Sus scrofa Dishevelled segment polarity protein 2 (DVL2)

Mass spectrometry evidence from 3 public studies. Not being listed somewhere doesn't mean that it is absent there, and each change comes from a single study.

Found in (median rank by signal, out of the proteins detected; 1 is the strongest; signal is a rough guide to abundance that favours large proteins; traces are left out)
granulosa cells — #2300 of 4300 (1 study)
longissimus dorsi muscle — #3100 of 5100 (1 study)
pancreatic ductal organoids — #5300 of 8300 (1 study)